# msraa (Mitochondrial peptide methionine sulfoxide reductase) in Danio rerio [Q5TZ05]

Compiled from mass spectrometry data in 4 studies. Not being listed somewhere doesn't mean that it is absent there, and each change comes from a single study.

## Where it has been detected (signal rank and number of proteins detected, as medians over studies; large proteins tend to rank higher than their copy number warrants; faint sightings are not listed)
- liver: #1600 of 5200 (1 study)
- sperm: #2800 of 4700 (1 study)
- embryo: #2600 of 3800 (1 study)
- PAC2 cells: #3700 of 6400 (1 study)

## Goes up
- day 28 (late stationary phase) vs day 4 (early exponential phase), in zebrafish PAC2 embryonic cell line cultured cells: 1.7x (n=3)
- day 18 (early stationary phase) vs day 7 (mid-exponential phase), in zebrafish PAC2 embryonic cell line cultured cells: 2x (n=3)